UDP-arabinopyranose mutase 3 (ZEAMMB73_Zm00001d013751), Zea mays [A0A1D6GLV8]

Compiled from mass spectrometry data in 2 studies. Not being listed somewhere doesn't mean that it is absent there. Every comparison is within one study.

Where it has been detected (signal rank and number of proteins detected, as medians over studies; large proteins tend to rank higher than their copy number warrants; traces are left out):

* root — rank 790 of 2200 (1 study)
* callus — rank 790 of 1400 (1 study)

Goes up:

* callus induced in culture from immature zygotic embryos of maize Tuxpeño VS-535 vs immature zygotic embryos of maize Tuxpeño VS-535; callus induced from immature embryo (one month) vs immature embryo: 2× (n=3)